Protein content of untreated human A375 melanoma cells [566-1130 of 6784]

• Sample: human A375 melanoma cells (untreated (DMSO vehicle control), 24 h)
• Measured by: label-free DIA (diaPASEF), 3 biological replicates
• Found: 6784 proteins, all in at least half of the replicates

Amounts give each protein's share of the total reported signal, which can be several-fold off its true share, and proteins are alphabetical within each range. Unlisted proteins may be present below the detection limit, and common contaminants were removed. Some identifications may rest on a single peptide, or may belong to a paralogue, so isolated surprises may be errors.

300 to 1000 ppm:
Symbol	Description
ALDH1A3	Retinaldehyde dehydrogenase 3
ARPC5	Actin-related protein 2/3 complex subunit 5
ATG2A	Autophagy-related protein 2 homolog A
CAND1	Cullin-associated NEDD8-dissociated protein 1
CDC42	Cell division control protein 42 homolog
CETN2	Centrin-2
CHTOP	Chromatin target of PRMT1 protein
CLASP1	CLIP-associating protein 1
CSRP1	Cysteine and glycine-rich protein 1
CTSD	Cathepsin D
DNAJC8	DnaJ homolog subfamily C member 8
DNMT3A	DNA (cytosine-5)-methyltransferase 3A
EIF3B	Eukaryotic translation initiation factor 3 subunit B
EIF3I	Eukaryotic translation initiation factor 3 subunit I
ETHE1	Persulfide dioxygenase ETHE1, mitochondrial
FEN1	Flap endonuclease 1
GABARAPL2	Gamma-aminobutyric acid receptor-associated protein-like 2
GMPS	GMP synthase [glutamine-hydrolyzing]
HDLBP	Vigilin
HEG1	Protein HEG homolog 1
HEXIM1	Protein HEXIM1
HLA-C	HLA class I histocompatibility antigen, C alpha chain
HYOU1	Hypoxia up-regulated protein 1
IARS2	Isoleucine--tRNA ligase, mitochondrial
LUC7L	Putative RNA-binding protein Luc7-like 1
MAT2A	S-adenosylmethionine synthase isoform type-2
MSN	Moesin
MTPN	Myotrophin
NACC1	Nucleus accumbens-associated protein 1
NHERF1	Na(+)/H(+) exchange regulatory cofactor NHE-RF1
NOP16	Nucleolar protein 16
NUCB1	Nucleobindin-1
NUCB2	Nucleobindin-2
NUMA1	Nuclear mitotic apparatus protein 1
OAS3	2'-5'-oligoadenylate synthase 3
PABPC4	Polyadenylate-binding protein 4
PABPN1	Polyadenylate-binding protein 2
PAF1	RNA polymerase II-associated factor 1 homolog
PARP1	Poly [ADP-ribose] polymerase 1
PFDN1	Prefoldin subunit 1
PFN2	Profilin-2
PHAX	Phosphorylated adapter RNA export protein
PIK3R1	Phosphatidylinositol 3-kinase regulatory subunit alpha
PIN4	Peptidyl-prolyl cis-trans isomerase NIMA-interacting 4
PPIG	Peptidyl-prolyl cis-trans isomerase G
PPIH	Peptidyl-prolyl cis-trans isomerase H
PQBP1	Polyglutamine-binding protein 1
PSMA1	Proteasome subunit alpha type-1
PSMA4	Proteasome subunit alpha type-4
PTBP1	Polypyrimidine tract-binding protein 1
PURA	Transcriptional activator protein Pur-alpha
RAB35	Ras-related protein Rab-35
RBM39	RNA-binding protein 39
RBM6	RNA-binding protein 6
RPL15	Large ribosomal subunit protein eL15
RPL32	Large ribosomal subunit protein eL32
RRP15	RRP15-like protein
SCP2	Sterol carrier protein 2
SF3A2	Splicing factor 3A subunit 2
SF3A3	Splicing factor 3A subunit 3
SHMT2	Serine hydroxymethyltransferase, mitochondrial
SLC25A5	ADP/ATP translocase 2
SLC3A2	Amino acid transporter heavy chain SLC3A2
SLMAP	Sarcolemmal membrane-associated protein
SRGAP1	SLIT-ROBO Rho GTPase-activating protein 1
SRSF2	Serine/arginine-rich splicing factor 2
TALDO1	Transaldolase
TCP1	T-complex protein 1 subunit alpha
TFRC	Transferrin receptor protein 1
TRIM52	E3 ubiquitin-protein ligase TRIM52
TXLNG	Gamma-taxilin
UBE2R2	Ubiquitin-conjugating enzyme E2 R2
USE1	Vesicle transport protein USE1
WDR1	WD repeat-containing protein 1
YAP1	Transcriptional coactivator YAP1

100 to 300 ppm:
Gene name	Description
ACADM	Medium-chain specific acyl-CoA dehydrogenase, mitochondrial
ACOT7	Cytosolic acyl coenzyme A thioester hydrolase
ADI1	Acireductone dioxygenase
ADSS2	Adenylosuccinate synthetase isozyme 2
AHCY	Adenosylhomocysteinase
AHNAK2	Protein AHNAK2
AHSA1	Activator of 90 kDa heat shock protein ATPase homolog 1
AKAP12	A-kinase anchor protein 12
AKAP8	A-kinase anchor protein 8
AKR1A1	Aldo-keto reductase family 1 member A1
AKT1S1	Proline-rich AKT1 substrate 1
APEX1	DNA repair nuclease/redox regulator APEX1
API5	Apoptosis inhibitor 5
APP	Amyloid-beta precursor protein
APRT	Adenine phosphoribosyltransferase
ARCN1	Coatomer subunit delta
ARF4	ADP-ribosylation factor 4
ARFGAP2	ADP-ribosylation factor GTPase-activating protein 2
ARGLU1	Arginine and glutamate-rich protein 1
ARHGEF2	Rho guanine nucleotide exchange factor 2
ARL2BP	ADP-ribosylation factor-like protein 2-binding protein
ARL6IP4	ADP-ribosylation factor-like protein 6-interacting protein 4
ARPC1B	Actin-related protein 2/3 complex subunit 1B
ASDURF	ASNSD1 upstream open reading frame protein
ASNS	Asparagine synthetase [glutamine-hydrolyzing]
ATP1B3	Sodium/potassium-transporting ATPase subunit beta-3
ATP2A2	Sarcoplasmic/endoplasmic reticulum calcium ATPase 2
ATP5MG	ATP synthase F(0) complex subunit g, mitochondrial
ATP5PB	ATP synthase peripheral stalk subunit b, mitochondrial
AVEN	Cell death regulator Aven
BAG2	BAG family molecular chaperone regulator 2
BAX	Apoptosis regulator BAX
BCL7C	B-cell CLL/lymphoma 7 protein family member C
BCLAF1	Bcl-2-associated transcription factor 1
BMS1	Ribosome biogenesis protein BMS1 homolog
BRD4	Bromodomain-containing protein 4
BSN	Protein bassoon
BUB3	Mitotic checkpoint protein BUB3
C12orf57	Protein C10
C1orf122	Uncharacterized protein C1orf122
C1orf52	UPF0690 protein C1orf52
C9orf78	Splicing factor C9orf78
CAMSAP1	Calmodulin-regulated spectrin-associated protein 1
CAPZA1	F-actin-capping protein subunit alpha-1
CARS1	Cysteine--tRNA ligase, cytoplasmic
CASP3	Caspase-3
CAVIN1	Caveolae-associated protein 1
CAVIN3	Caveolae-associated protein 3
CBR1	Carbonyl reductase [NADPH] 1
CBX1	Chromobox protein homolog 1
CBX5	Chromobox protein homolog 5
CCDC137	Coiled-coil domain-containing protein 137
CCDC6	Coiled-coil domain-containing protein 6
CCNA2	Cyclin-A2
CCT5	T-complex protein 1 subunit epsilon
CD276	CD276 antigen
CD63	CD63 antigen
CDC26	Anaphase-promoting complex subunit CDC26
CDC5L	Cell division cycle 5-like protein
CDCA5	Sororin
CDK1	Cyclin-dependent kinase 1
CDV3	Protein CDV3 homolog
CENPC	Centromere protein C
CFDP1	Craniofacial development protein 1
CGGBP1	CGG triplet repeat-binding protein 1
CHCHD3	MICOS complex subunit MIC19
CHCHD4	Mitochondrial intermembrane space import and assembly protein 40
CHLSN	Protein cholesin
CHMP2B	Charged multivesicular body protein 2b
CHMP4B	Charged multivesicular body protein 4b
CHMP5	Charged multivesicular body protein 5
CHP1	Calcineurin B homologous protein 1
CLIC4	Chloride intracellular channel protein 4
CLINT1	Clathrin interactor 1
CMC2	COX assembly mitochondrial protein 2 homolog
CMC4	Cx9C motif-containing protein 4
CNOT1	CCR4-NOT transcription complex subunit 1
COA4	Cytochrome c oxidase assembly factor 4 homolog, mitochondrial
COMMD6	COMM domain-containing protein 6
COPA	Coatomer subunit alpha
CORO1B	Coronin-1B
CORO1C	Coronin-1C
COX6B1	Cytochrome c oxidase subunit 6B1
CPNE3	Copine-3
CPOX	Oxygen-dependent coproporphyrinogen-III oxidase, mitochondrial
CPSF3	Cleavage and polyadenylation specificity factor subunit 3
CRIP2	Cysteine-rich protein 2
CRIPT	Cysteine-rich PDZ-binding protein
CS	Citrate synthase, mitochondrial
CSE1L	Exportin-2
CSNK1G1	Casein kinase I isoform gamma-1
CSTF2	Cleavage stimulation factor subunit 2
CTPS1	CTP synthase 1
CUL5	Cullin-5
CWC15	Spliceosome-associated protein CWC15 homolog
CZIB	CXXC motif containing zinc binding protein
DARS1	Aspartate--tRNA ligase, cytoplasmic
DBN1	Drebrin
DCTN1	Dynactin subunit 1
DCTPP1	dCTP pyrophosphatase 1
DCUN1D5	DCN1-like protein 5
DDA1	DET1- and DDB1-associated protein 1
DDB1	DNA damage-binding protein 1
DDX24	ATP-dependent RNA helicase DDX24
DDX27	Probable ATP-dependent RNA helicase DDX27
DDX39B	Spliceosome RNA helicase DDX39B
DDX3X	ATP-dependent RNA helicase DDX3X
DDX51	ATP-dependent RNA helicase DDX51
DECR1	2,4-dienoyl-CoA reductase [(3E)-enoyl-CoA-producing], mitochondrial
DFFA	DNA fragmentation factor subunit alpha
DHX15	ATP-dependent RNA helicase DHX15
DIDO1	Death-inducer obliterator 1
DNAJA2	DnaJ homolog subfamily A member 2
DNAJC7	DnaJ homolog subfamily C member 7
DNAJC9	DnaJ homolog subfamily C member 9
DNASE2	Deoxyribonuclease-2-alpha
DNM1L	Dynamin-1-like protein
DNTTIP2	Deoxynucleotidyltransferase terminal-interacting protein 2
DR1	Protein Dr1
DSG2	Desmoglein-2
DSP	Desmoplakin
DSTN	Destrin
DUSP19	Dual specificity protein phosphatase 19
DUT	Deoxyuridine 5'-triphosphate nucleotidohydrolase, mitochondrial
EEA1	Early endosome antigen 1
EFHD1	EF-hand domain-containing protein D1
EIF2B1	Translation initiation factor eIF2B subunit alpha
EIF2S1	Eukaryotic translation initiation factor 2 subunit 1
EIF3A	Eukaryotic translation initiation factor 3 subunit A
EIF3K	Eukaryotic translation initiation factor 3 subunit K
EIF5	Eukaryotic translation initiation factor 5
EIF5A	Eukaryotic translation initiation factor 5A-1
ELAVL1	ELAV-like protein 1
EMG1	Ribosomal RNA small subunit methyltransferase NEP1
ENY2	Transcription and mRNA export factor ENY2
EPHA2	Ephrin type-A receptor 2
ERBIN	Erbin
ERC1	ELKS/Rab6-interacting/CAST family member 1
ETF1	Eukaryotic peptide chain release factor subunit 1
ETFA	Electron transfer flavoprotein subunit alpha, mitochondrial
ETFB	Electron transfer flavoprotein subunit beta
EWSR1	RNA-binding protein EWS
EXOSC6	Exosome complex component MTR3
EZR	Ezrin
FAM136A	Protein FAM136A
FAM50A	Protein FAM50A
FH	Fumarate hydratase, mitochondrial
FHOD1	FH1/FH2 domain-containing protein 1
FIGNL1	Fidgetin-like protein 1
FKBP1A	Peptidyl-prolyl cis-trans isomerase FKBP1A
FKBP4	Peptidyl-prolyl cis-trans isomerase FKBP4
FLNB	Filamin-B
FRG1	Protein FRG1
FTSJ3	pre-rRNA 2'-O-ribose RNA methyltransferase FTSJ3
FUBP3	Far upstream element-binding protein 3
GALNT2	Polypeptide N-acetylgalactosaminyltransferase 2
GANAB	Neutral alpha-glucosidase AB
GARS1	Glycine--tRNA ligase
GATAD2B	Transcriptional repressor p66-beta
GFM1	Elongation factor G, mitochondrial
GLRX3	Glutaredoxin-3
GNB1	Guanine nucleotide-binding protein G(I)/G(S)/G(T) subunit beta-1
GNL3	Guanine nucleotide-binding protein-like 3
GNS	N-acetylglucosamine-6-sulfatase
GOLGA3	Golgin subfamily A member 3
GOT2	Aspartate aminotransferase, mitochondrial
GPATCH11	G patch domain-containing protein 11
GPATCH4	G patch domain-containing protein 4
GPI	Glucose-6-phosphate isomerase
GRN	Progranulin
GSTK1	Glutathione S-transferase kappa 1
GTF2A1	Transcription initiation factor IIA subunit 1
GTPBP4	GTP-binding protein 4
GTSF1	Gametocyte-specific factor 1
H1-10	Histone H1.10
HADHB	Trifunctional enzyme subunit beta, mitochondrial
HARS1	Histidine--tRNA ligase, cytoplasmic
HMGA2	High mobility group protein HMGI-C
HNRNPF	Heterogeneous nuclear ribonucleoprotein F
HNRNPH1	Heterogeneous nuclear ribonucleoprotein H
HNRNPUL2	Heterogeneous nuclear ribonucleoprotein U-like protein 2
HPRT1	Hypoxanthine-guanine phosphoribosyltransferase
HSBP1	Heat shock factor-binding protein 1
HSPA4	Heat shock 70 kDa protein 4
HSPG2	Basement membrane-specific heparan sulfate proteoglycan core protein
HUWE1	E3 ubiquitin-protein ligase HUWE1
ICAM1	Intercellular adhesion molecule 1
IDH3A	Isocitrate dehydrogenase [NAD] subunit alpha, mitochondrial
IGBP1	Immunoglobulin-binding protein 1
IGF2R	Cation-independent mannose-6-phosphate receptor
IK	Protein Red
IKBKG	NF-kappa-B essential modulator
ILF2	Interleukin enhancer-binding factor 2
IPO5	Importin-5
IPO9	Importin-9
IQGAP1	Ras GTPase-activating-like protein IQGAP1
ITGA5	Integrin alpha-5
ITM2C	Integral membrane protein 2C
IWS1	Protein IWS1 homolog
KARS1	Lysine--tRNA ligase
KDM4A	Lysine-specific demethylase 4A
KIAA1143	Uncharacterized protein KIAA1143
KIAA1671	Uncharacterized protein KIAA1671
KIF11	Kinesin-like protein KIF11
KIF5B	Kinesin-1 heavy chain
KLC1	Kinesin light chain 1
KLC4	Kinesin light chain 4
KMT2C	Histone-lysine N-methyltransferase 2C
KNOP1	Lysine-rich nucleolar protein 1
KRI1	Protein KRI1 homolog
LACTB2	Endoribonuclease LACTB2
LAMC1	Laminin subunit gamma-1
LARP1	La-related protein 1
LARP4	La-related protein 4
LENG1	Leukocyte receptor cluster member 1
LEO1	RNA polymerase-associated protein LEO1
LIMA1	LIM domain and actin-binding protein 1
LIMCH1	LIM and calponin homology domains-containing protein 1
LIN7C	Protein lin-7 homolog C
LMNB2	Lamin-B2
LONP1	Lon protease homolog, mitochondrial
LRPAP1	Alpha-2-macroglobulin receptor-associated protein
LRPPRC	Leucine-rich PPR motif-containing protein, mitochondrial
LRRC47	Leucine-rich repeat-containing protein 47
LRRCC1	Leucine-rich repeat and coiled-coil domain-containing protein 1
LRRFIP1	Leucine-rich repeat flightless-interacting protein 1
LSM14A	Protein LSM14 homolog A
LSM6	U6 snRNA-associated Sm-like protein LSm6
LSS	Lanosterol synthase
LTV1	Protein LTV1 homolog
LUZP1	Leucine zipper protein 1
LYAR	Cell growth-regulating nucleolar protein
LZIC	Protein LZIC
LZTFL1	Leucine zipper transcription factor-like protein 1
MAVS	Mitochondrial antiviral-signaling protein
MAX	Protein max
MBNL1	Muscleblind-like protein 1
MCAM	Cell surface glycoprotein MUC18
MCM2	DNA replication licensing factor MCM2
MCM4	DNA replication licensing factor MCM4
MCM5	DNA replication licensing factor MCM5
MCM7	DNA replication licensing factor MCM7
MCRIP1	Mapk-regulated corepressor-interacting protein 1
MDM1	Nuclear protein MDM1
MFAP1	Microfibrillar-associated protein 1
MIEN1	Migration and invasion enhancer 1
MMTAG2	Multiple myeloma tumor-associated protein 2
MRPL40	Large ribosomal subunit protein mL40
MRPL50	Large ribosomal subunit protein mL50
MRPL54	Large ribosomal subunit protein mL54
MRPS23	Small ribosomal subunit protein mS23
MRPS6	Small ribosomal subunit protein bS6m
MRTO4	mRNA turnover protein 4 homolog
MTHFD1	C-1-tetrahydrofolate synthase, cytoplasmic
MYG1	MYG1 exonuclease
MYO5A	Unconventional myosin-Va
MYOF	Myoferlin
NAA10	N-alpha-acetyltransferase 10
NAPA	Alpha-soluble NSF attachment protein
NARS1	Asparagine--tRNA ligase, cytoplasmic
NAT10	RNA cytidine acetyltransferase
NCOA5	Nuclear receptor coactivator 5
NDUFB10	NADH dehydrogenase [ubiquinone] 1 beta subcomplex subunit 10
NDUFB7	NADH dehydrogenase [ubiquinone] 1 beta subcomplex subunit 7
NDUFS2	NADH dehydrogenase [ubiquinone] iron-sulfur protein 2, mitochondrial
NDUFS3	NADH dehydrogenase [ubiquinone] iron-sulfur protein 3, mitochondrial
NFATC2IP	NFATC2-interacting protein
NFKB1	Nuclear factor NF-kappa-B p105 subunit
NLN	Neurolysin, mitochondrial
NME1	Nucleoside diphosphate kinase A
NOB1	RNA-binding protein NOB1
NOC2L	Nucleolar complex protein 2 homolog
NOL7	U3 small nucleolar RNA-associated protein NOL7
NOP56	Nucleolar protein 56
NOP58	Nucleolar protein 58
NPC2	NPC intracellular cholesterol transporter 2
NUDT21	Cleavage and polyadenylation specificity factor subunit 5
NUP214	Nuclear pore complex protein Nup214
NUP93	Nuclear pore complex protein Nup93
NUP98	Nuclear pore complex protein Nup98-Nup96
OAT	Ornithine aminotransferase, mitochondrial
OLA1	Obg-like ATPase 1
OTUD5	OTU domain-containing protein 5
PAFAH1B1	Platelet-activating factor acetylhydrolase IB subunit beta
PAICS	Bifunctional phosphoribosylaminoimidazole carboxylase/phosphoribosylaminoimidazole succinocarboxamide synthetase
PAIP1	Polyadenylate-binding protein-interacting protein 1
PALM2AKAP2	PALM2-AKAP2 fusion protein
PARN	Poly(A)-specific ribonuclease PARN
PAWR	PRKC apoptosis WT1 regulator protein
PBDC1	Protein PBDC1
PCF11	Pre-mRNA cleavage complex 2 protein Pcf11
PCLAF	PCNA-associated factor
PCMT1	Protein-L-isoaspartate(D-aspartate) O-methyltransferase
PCNA	Proliferating cell nuclear antigen
PCNT	Pericentrin
PDLIM5	PDZ and LIM domain protein 5
PDLIM7	PDZ and LIM domain protein 7
PDXK	Pyridoxal kinase
PEX19	Peroxisomal biogenesis factor 19
PGLS	6-phosphogluconolactonase
PGRMC1	Membrane-associated progesterone receptor component 1
PHF23	PHD finger protein 23
PHGDH	D-3-phosphoglycerate dehydrogenase
PHYKPL	5-phosphohydroxy-L-lysine phospho-lyase
PIK3CB	Phosphatidylinositol 4,5-bisphosphate 3-kinase catalytic subunit beta isoform
PIR	Pirin
PLCB3	1-phosphatidylinositol 4,5-bisphosphate phosphodiesterase beta-3
PLEKHA5	Pleckstrin homology domain-containing family A member 5
PNP	Purine nucleoside phosphorylase
PNPO	Pyridoxine-5'-phosphate oxidase
POLE3	DNA polymerase epsilon subunit 3
POLE4	DNA polymerase epsilon subunit 4
POLK	DNA polymerase kappa
POLR1B	DNA-directed RNA polymerase I subunit RPA2
POLR1D	DNA-directed RNA polymerases I and III subunit RPAC2
POLR1G	DNA-directed RNA polymerase I subunit RPA34
POLR2J	DNA-directed RNA polymerase II subunit RPB11-a
POLR3G	DNA-directed RNA polymerase III subunit RPC7
PPIE	Peptidyl-prolyl cis-trans isomerase E
PPP1R12A	Protein phosphatase 1 regulatory subunit 12A
PPP1R18	Phostensin
PPP2R1A	Serine/threonine-protein phosphatase 2A 65 kDa regulatory subunit A alpha isoform
PPWD1	Peptidylprolyl isomerase domain and WD repeat-containing protein 1
PRKDC	DNA-dependent protein kinase catalytic subunit
PRMT5	Protein arginine N-methyltransferase 5
PRPF19	Pre-mRNA-processing factor 19
PRPF38B	Pre-mRNA-splicing factor 38B
PRPF6	Pre-mRNA-processing factor 6
PRRC2A	Protein PRRC2A
PSMA5	Proteasome subunit alpha type-5
PSMB1	Proteasome subunit beta type-1
PSMB2	Proteasome subunit beta type-2
PSMB4	Proteasome subunit beta type-4
PSMC1	26S proteasome regulatory subunit 4
PSMD11	26S proteasome non-ATPase regulatory subunit 11
PSMD12	26S proteasome non-ATPase regulatory subunit 12
PSMD14	26S proteasome non-ATPase regulatory subunit 14
PSMD2	26S proteasome non-ATPase regulatory subunit 2
PSMD8	26S proteasome non-ATPase regulatory subunit 8
PSME3IP1	PSME3-interacting protein
PTPA	Serine/threonine-protein phosphatase 2A activator
PUF60	Poly(U)-binding-splicing factor PUF60
PUS7	Pseudouridylate synthase 7 homolog
PXN	Paxillin
PYCR1	Pyrroline-5-carboxylate reductase 1, mitochondrial
QKI	KH domain-containing RNA-binding protein QKI
RAB11B	Ras-related protein Rab-11B
RAB14	Ras-related protein Rab-14
RAB15	Ras-related protein Rab-15
RAB34	Ras-related protein Rab-34
RAB5C	Ras-related protein Rab-5C
RABIF	Guanine nucleotide exchange factor MSS4
RAC1	Ras-related C3 botulinum toxin substrate 1
RAD21	Double-strand-break repair protein rad21 homolog
RAMAC	RNA guanine-N7 methyltransferase activating subunit
RAP1A	Ras-related protein Rap-1A
RARS1	Arginine--tRNA ligase, cytoplasmic
RBBP7	Histone-binding protein RBBP7
RBM10	RNA-binding protein 10
RBM17	Splicing factor 45
RBM7	RNA-binding protein 7
RCC1	Regulator of chromosome condensation
RHOC	Rho-related GTP-binding protein RhoC
RNF181	E3 ubiquitin-protein ligase RNF181
RNF25	E3 ubiquitin-protein ligase RNF25
RNH1	Ribonuclease inhibitor
ROCK2	Rho-associated protein kinase 2
RPA3	Replication protein A 14 kDa subunit
RPAP3	RNA polymerase II-associated protein 3
RPGRIP1L	Protein fantom
RPL10	Large ribosomal subunit protein uL16
RPL19	Large ribosomal subunit protein eL19
RPL34	Large ribosomal subunit protein eL34
RPN1	Dolichyl-diphosphooligosaccharide--protein glycosyltransferase subunit 1
RPRD1B	Regulation of nuclear pre-mRNA domain-containing protein 1B
RPS17	Small ribosomal subunit protein eS17
RPS23	Small ribosomal subunit protein uS12
RPS27A	Ubiquitin-ribosomal protein eS31 fusion protein
RSRC2	Arginine/serine-rich coiled-coil protein 2
RTCB	RNA-splicing ligase RtcB homolog
RTF1	RNA polymerase-associated protein RTF1 homolog
RUVBL2	RuvB-like 2
S100A16	Protein S100-A16
SARS1	Serine--tRNA ligase, cytoplasmic
SART1	U4/U6.U5 tri-snRNP-associated protein 1
SCAMP1	Secretory carrier-associated membrane protein 1
SCAMP3	Secretory carrier-associated membrane protein 3
SDHB	Succinate dehydrogenase [ubiquinone] iron-sulfur subunit, mitochondrial
SEC11A	Signal peptidase complex catalytic subunit SEC11A
SEC31A	Protein transport protein Sec31A
SEPTIN9	Septin-9
SERPINE2	Glia-derived nexin
SF3A1	Splicing factor 3A subunit 1
SF3B1	Splicing factor 3B subunit 1
SF3B3	Splicing factor 3B subunit 3
SF3B6	Splicing factor 3B subunit 6
SMAP	Small acidic protein
SMARCE1	SWI/SNF-related matrix-associated actin-dependent regulator of chromatin subfamily E member 1
SMC1A	Structural maintenance of chromosomes protein 1A
SMC2	Structural maintenance of chromosomes protein 2
SMNDC1	Survival of motor neuron-related-splicing factor 30
SMS	Spermine synthase
SMU1	WD40 repeat-containing protein SMU1
SNRPB	Small nuclear ribonucleoprotein-associated proteins B and B'
SNRPB2	U2 small nuclear ribonucleoprotein B''
SNRPE	Small nuclear ribonucleoprotein E
SNRPF	Small nuclear ribonucleoprotein F
SNW1	SNW domain-containing protein 1
SNX12	Sorting nexin-12
SOD1	Superoxide dismutase [Cu-Zn]
SOX5	Transcription factor SOX-5
SP100	Nuclear autoantigen Sp-100
SPAG7	Sperm-associated antigen 7
SPARC	SPARC
SPTAN1	Spectrin alpha chain, non-erythrocytic 1
SPTBN1	Spectrin beta chain, non-erythrocytic 1
SRA1	Steroid receptor RNA activator 1
SRP14	Signal recognition particle 14 kDa protein
SRP68	Signal recognition particle subunit SRP68
SRPRB	Signal recognition particle receptor subunit beta
SRSF11	Serine/arginine-rich splicing factor 11
SRSF4	Serine/arginine-rich splicing factor 4
SRSF5	Serine/arginine-rich splicing factor 5
SSB	Lupus La protein
SSRP1	FACT complex subunit SSRP1
SSU72	RNA polymerase II subunit A C-terminal domain phosphatase SSU72
STEEP1	STING ER exit protein
STOML2	Stomatin-like protein 2, mitochondrial
STRAP	Serine-threonine kinase receptor-associated protein
STUB1	E3 ubiquitin-protein ligase CHIP
STX8	Syntaxin-8
SUMO2	Small ubiquitin-related modifier 2
SURF2	Surfeit locus protein 2
SYTL2	Synaptotagmin-like protein 2
TACC3	Transforming acidic coiled-coil-containing protein 3
TAF4	Transcription initiation factor TFIID subunit 4
TBCB	Tubulin-folding cofactor B
TBL1Y	F-box-like/WD repeat-containing protein TBL1Y
TCERG1	Transcription elongation regulator 1
TFAP4	Transcription factor AP-4
TFG	Protein TFG
THBS1	Thrombospondin-1
TIMM10	Mitochondrial import inner membrane translocase subunit Tim10
TIMM50	Mitochondrial import inner membrane translocase subunit TIM50
TLE3	Transducin-like enhancer protein 3
TLN1	Talin-1
TMA7	Translation machinery-associated protein 7
TMEM263	Transmembrane protein 263
TMEM33	Transmembrane protein 33
TMOD3	Tropomodulin-3
TMPO	Lamina-associated polypeptide 2, isoforms beta/gamma
TNKS1BP1	182 kDa tankyrase-1-binding protein
TP53BP2	Apoptosis-stimulating of p53 protein 2
TPM4	Tropomyosin alpha-4 chain
TRIP12	E3 ubiquitin-protein ligase TRIP12
TRIR	Telomerase RNA component interacting RNase
TRRAP	Transformation/transcription domain-associated protein
TTC3	E3 ubiquitin-protein ligase TTC3
TTN	Titin
TUBB6	Tubulin beta-6 chain
TXNL1	Thioredoxin-like protein 1
UBE2K	Ubiquitin-conjugating enzyme E2 K
UBFD1	Ubiquitin domain-containing protein UBFD1
UBTF	Nucleolar transcription factor 1
UBXN7	UBX domain-containing protein 7
UGDH	UDP-glucose 6-dehydrogenase
UNC119B	Protein unc-119 homolog B
USP1	Ubiquitin carboxyl-terminal hydrolase 1
USP5	Ubiquitin carboxyl-terminal hydrolase 5
UTP14A	U3 small nucleolar RNA-associated protein 14 homolog A
UTP3	Something about silencing protein 10
VAT1	Synaptic vesicle membrane protein VAT-1 homolog
VRK1	Serine/threonine-protein kinase VRK1
WDR24	GATOR2 complex protein WDR24
WDR7	WD repeat-containing protein 7
WIPF2	WAS/WASL-interacting protein family member 2
XIAP	E3 ubiquitin-protein ligase XIAP
XRN2	5'-3' exoribonuclease 2
YWHAH	14-3-3 protein eta
ZC3H11A	Zinc finger CCCH domain-containing protein 11A
ZC3H14	Zinc finger CCCH domain-containing protein 14
ZC3H18	Zinc finger CCCH domain-containing protein 18
ZC3H4	Zinc finger CCCH domain-containing protein 4
ZFAND5	AN1-type zinc finger protein 5
ZFAND6	AN1-type zinc finger protein 6
ZNF277	Zinc finger protein 277
ZNF326	DBIRD complex subunit ZNF326
ZNRD2	Protein ZNRD2
ZPR1	Zinc finger protein ZPR1
ZZEF1	Zinc finger ZZ-type and EF-hand domain-containing protein 1